Rpl36l7 Large ribosomal subunit protein eL36 in Rattus norvegicus [D4A1Q0]

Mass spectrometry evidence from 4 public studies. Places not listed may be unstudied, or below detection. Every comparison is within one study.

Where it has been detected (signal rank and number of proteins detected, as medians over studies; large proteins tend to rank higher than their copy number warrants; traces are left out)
bone marrow mesenchymal stromal cells  rank 620 of 7300 (1 study)
INS-1 cells  rank 760 of 5000 (1 study)
brain  rank 1700 of 3300 (1 study)
spinal cord  rank 2700 of 7100 (1 study)